Caenorhabditis elegans C46F11.4 RNA helicase

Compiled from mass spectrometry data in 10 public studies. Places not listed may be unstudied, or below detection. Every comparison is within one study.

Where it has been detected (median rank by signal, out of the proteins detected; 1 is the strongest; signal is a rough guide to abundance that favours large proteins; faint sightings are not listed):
- whole animal; rank 2900 of 5000 (3 studies, 2500 to 3100)
- young adult; rank 2900 of 5200 (2 studies, 2400 to 3400)
- whole body; rank 3400 of 5200 (3 studies, 3000 to 4200)
- whole organism; rank 3700 of 5300 (1 study)
- L4 larva; rank 4000 of 6000 (1 study)